## FTL (Ferritin light chain) in Sus scrofa

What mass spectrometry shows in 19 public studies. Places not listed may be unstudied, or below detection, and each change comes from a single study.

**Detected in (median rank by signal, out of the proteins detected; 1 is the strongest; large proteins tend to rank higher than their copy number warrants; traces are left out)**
duodenum [no. 120 of 3500 (1 study)]
stomach pylorus [no. 230 of 3000 (1 study)]
liver [no. 270 of 3700 (2 studies, 240 to 300)]
proximal colon [no. 280 of 3500 (1 study)]
pancreas [no. 490 of 6900 (1 study)]
sperm [no. 270 of 1700 (1 study)]
kidney [no. 420 of 3300 (1 study)]
cecum [no. 490 of 3500 (1 study)]
sperm [no. 360 of 1800 (1 study)]
ileum [no. 510 of 3300 (1 study)]
stomach fundus [no. 500 of 2400 (1 study)]
caudate nucleus [no. 740 of 5100 (1 study)]
lung [no. 580 of 2800 (2 studies, 340 to 820)]
lung [no. 1300 of 6100 (1 study)]
distal colon [no. 1200 of 3200 (1 study)]
jejunum [no. 1300 of 3500 (1 study)]
pancreatic ductal organoids [no. 2100 of 8300 (1 study)]
heart left ventricle [no. 1400 of 3500 (1 study)]
endometrium [no. 1900 of 5100 (1 study)]
artery [no. 1400 of 2100 (1 study)]
anterior pituitary cells [no. 2500 of 6400 (1 study)]
lung lower lobe [no. 2200 of 3200 (1 study)]

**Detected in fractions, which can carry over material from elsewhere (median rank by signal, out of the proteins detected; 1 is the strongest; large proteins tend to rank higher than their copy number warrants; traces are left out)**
liver, microsomes [no. 80 of 1000 (2 studies, 17 to 140)]
kidney, cytosol [no. 240 of 1600 (1 study)]
liver, cytosol [no. 290 of 1300 (1 study)]

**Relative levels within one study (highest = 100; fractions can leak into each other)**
proximal colon 100, distal colon 70, jejunum 40

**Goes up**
liver microsomes of Göttingen minipigs; postnatal day 3 vs adult: 2.9x (n=4)
liver microsomes of Göttingen minipigs; postnatal day 1 vs adult: 9.5x (n=4)
liver microsomes of Göttingen minipigs; gestational day 108 vs adult: 9.3x (n=4)

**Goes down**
liver microsomes of Göttingen minipigs; postnatal day 28 vs adult: 2.6x (n=4)

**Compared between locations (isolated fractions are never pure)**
gastrointestinal mucus of adult pig; jejunum vs proximal colon: 2.5x lower (n=3)